== Glycine max P24099, Glutamine synthetase cytosolic isozyme 1 ==

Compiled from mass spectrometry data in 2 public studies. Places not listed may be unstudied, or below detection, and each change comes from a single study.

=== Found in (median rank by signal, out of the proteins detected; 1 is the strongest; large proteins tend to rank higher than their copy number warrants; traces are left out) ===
  leaf; rank 210 of 1300 (2 studies, 140 to 270)
  leaf (Glycine max with Tetranychus urticae); rank 230 of 840 (1 study)

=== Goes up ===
  leaves of soybean plants (Glycine max) | Tetranychus urticae infestation (21 days) vs not infested | 2.2-fold (n=3)